# Mus musculus Rarg Retinoic acid receptor gamma

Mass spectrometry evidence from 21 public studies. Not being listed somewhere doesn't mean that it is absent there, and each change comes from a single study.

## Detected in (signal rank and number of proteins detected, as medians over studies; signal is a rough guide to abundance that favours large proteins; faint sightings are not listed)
- embryonic stem cells; #3900 of 6400 (5 studies, 2500 to 4500)
- somites; #4500 of 7800 (1 study)
- posterior presomitic mesoderm; #4600 of 7800 (1 study)
- embryonic fibroblasts; #4700 of 7300 (2 studies, 4600 to 4900)
- hepatoma cells; #5200 of 8600 (1 study)
- CD8+ T cells; #5000 of 7200 (2 studies, 4600 to 5300)
- glomeruli; #5900 of 9700 (1 study)
- kidney glomerulus; #6000 of 8800 (1 study)

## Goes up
- mouse embryonic stem cells (E14TG2a) differentiated towards epiblast-like cells | 24 h of epiblast-like cell induction vs untreated | 13x (n=4)
- mouse embryonic stem cells (E14TG2a) differentiated towards epiblast-like cells | 48 h of epiblast-like cell induction vs untreated | 7x (n=4)
- mouse embryonic stem cells (E14TG2a) differentiated towards epiblast-like cells | 72 h of epiblast-like cell induction vs untreated | 4.8x (n=4)
- mouse E14Tg2a embryonic stem cells | epiblast-like stem cells (72 h) vs 2iL ground state | quantified only in EpiLSC (n=3)
- mouse E14Tg2a embryonic stem cells | 2iL to serum/LIF for 1 day vs 2iL | quantified only in SL day 1 (n=3)
- mouse E14Tg2a embryonic stem cells | 2iL to serum/LIF for 3 days vs 2iL | quantified only in SL day 3 (n=3)

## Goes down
- mouse embryonic fibroblasts with non-phosphorylatable eIF2α (S51A, A/A) | 200 nM halofuginone (5 h) vs untreated, in eIF2α A/A cells | 1.3x (n=2)
- chromatin purified by SPACE from 46C mouse embryonic stem cells | 2i + LIF medium vs serum + LIF medium | 4.5x (n=2)
- 46C mouse embryonic stem cells | 2i + LIF medium vs serum + LIF medium | 2.3x (n=2)
- mouse Hepa1-6 hepatoma cells | 6-AN/Cys@ZIF-8 (24 h) vs untreated | 2.4x (n=4)
- in vitro-expanded IL-17-producing γδ T cells from mouse lymph nodes | IL-1β and IL-23 (psoriatic) vs IL-7 alone (homeostatic) | 2x (n=12)

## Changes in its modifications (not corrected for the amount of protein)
- S437 phosphorylation (P18911): Erk1-knockout, Erk2-null mouse embryonic stem cells expressing analogue-sensitive Erk2 Q103A and inducible cRAF-ErT2 | 4OHT induction of cRAF-ErT2 (2 h) vs non-induced, both with DMSO | 1.5x lower (n=3)
- S451 phosphorylation (P18911): mouse Ba/F3 pro-B cells expressing JAK2 | JAK2 V617F vs wild-type JAK2, both untreated | quantified only in WT untreated (n=4)
- S451 phosphorylation (P18911): mouse Ba/F3 cells expressing FLT3-ITD with the insertion in the juxtamembrane domain | quizartinib (24 h) vs untreated | 3x higher (n=4)
- S451 phosphorylation (P18911): mouse Ba/F3 cells expressing FLT3-ITD with the insertion in the tyrosine kinase domain | quizartinib (24 h) vs untreated | 3.2x higher (n=4)
- S451 phosphorylation (P18911): mouse embryonic stem cells (E14TG2a) differentiated towards epiblast-like cells | 72 h of epiblast-like cell induction vs untreated | 3.5x higher (n=4)
- S451 phosphorylation (P18911): mouse NIH3T3 cell clones stably expressing human Erk1 | day 3 vs day 1 after plating, Erk1 R84S | 1.8x higher (n=3)